Chlorocebus sabaeus Protein-serine/threonine kinase (BCKDK)

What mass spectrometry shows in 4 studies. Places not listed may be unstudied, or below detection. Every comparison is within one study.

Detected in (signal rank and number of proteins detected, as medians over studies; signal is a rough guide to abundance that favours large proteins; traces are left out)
Vero E6 cells; #2200 of 5100 (2 studies, 690 to 3700)
Vero E6 cells (Chlorocebus sabaeus with Severe acute respiratory syndrome coronavirus 2); #2700 of 4400 (3 studies, 740 to 3700)
COS-7 cells; #3900 of 7900 (1 study)